Cer 22:0;O2/18:0;O

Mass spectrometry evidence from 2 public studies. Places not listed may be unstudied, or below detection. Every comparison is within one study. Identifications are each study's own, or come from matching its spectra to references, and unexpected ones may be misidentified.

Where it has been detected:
liver (Mus musculus)	1 study
blood plasma (Mus musculus)	1 study
lung (Mus musculus)	1 study

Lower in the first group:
LPS (5 h) vs vehicle [liver of pregnant mice at gestational day 17]: 1.6× (n=7)